**Mesocricetus auratus Alg2 (Alpha-1 3/1 6-mannosyltransferase ALG2)**

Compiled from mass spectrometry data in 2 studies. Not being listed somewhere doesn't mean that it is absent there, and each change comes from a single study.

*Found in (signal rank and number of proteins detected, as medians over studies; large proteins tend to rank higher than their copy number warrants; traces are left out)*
BHK-21 cells | rank 1400 of 7000 (1 study)
inferior colliculus | rank 1600 of 5000 (1 study)

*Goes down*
4 °C cold exposure vs 37 °C [hamster BHK-21 fibroblast cells]: 1.6x (n=4)